## Non-selective voltage-gated ion channel VDAC1 (VDAC1) in Ovis aries

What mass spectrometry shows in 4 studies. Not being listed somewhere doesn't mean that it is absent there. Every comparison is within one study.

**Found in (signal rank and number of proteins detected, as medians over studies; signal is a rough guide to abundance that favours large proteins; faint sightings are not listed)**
- liver: #130 of 4100 (2 studies, 120 to 140)
- lymphatic muscle cells: #120 of 770 (1 study)

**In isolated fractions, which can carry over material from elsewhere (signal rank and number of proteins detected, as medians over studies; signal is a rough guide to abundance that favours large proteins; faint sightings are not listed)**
- amniotic epithelial cells, culture medium: #560 of 2400 (1 study)